Macaca mulatta EGK_01965 – BAT2 N-terminal domain-containing protein

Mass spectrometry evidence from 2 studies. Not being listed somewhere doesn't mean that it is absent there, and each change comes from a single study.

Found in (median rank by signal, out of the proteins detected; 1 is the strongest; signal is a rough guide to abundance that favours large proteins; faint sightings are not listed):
- superior temporal gyrus	rank 2200 of 6000 (1 study)
- pituitary gland	rank 3600 of 7200 (1 study)
- adrenal gland	rank 3600 of 7100 (1 study)
- supramarginal gyrus	rank 4100 of 6200 (1 study)

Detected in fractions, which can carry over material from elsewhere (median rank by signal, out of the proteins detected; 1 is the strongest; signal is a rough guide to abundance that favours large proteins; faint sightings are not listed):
- prefrontal cortex, heat-stable fraction	rank 170 of 1200 (1 study)